Embryonic cerebrospinal fluid metabolites after maternal polyI:C versus saline in E12.5 mice

Pregnant mice at E12.5 were injected intraperitoneally with 20 mg/kg polyI:C or with saline, and cerebrospinal fluid was collected from their embryos three hours later. PolyI:C is a synthetic double-stranded RNA that activates TLR3 and mimics a viral infection. This maternal immune activation is a mouse model of risk factors for autism spectrum disorder. Metabolites were profiled by HILIC with negative-mode Orbitrap mass spectrometry.

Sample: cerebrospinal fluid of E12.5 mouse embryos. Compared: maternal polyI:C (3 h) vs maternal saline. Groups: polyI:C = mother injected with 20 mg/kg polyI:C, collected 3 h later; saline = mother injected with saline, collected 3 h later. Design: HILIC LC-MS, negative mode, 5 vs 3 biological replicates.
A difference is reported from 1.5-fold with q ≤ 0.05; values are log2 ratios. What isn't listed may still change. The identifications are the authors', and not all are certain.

Of 140 compounds compared, 1 was higher and none lower in “polyI:C” than in “saline”.

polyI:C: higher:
- Corticosterone; +2.5, 5/5 agree

Corticosterone is the main glucocorticoid in rodents, and its rise fits activation of the stress hormone axis during the inflammatory response. Whether it comes from the mother's circulation or from the embryo cannot be told from this measurement.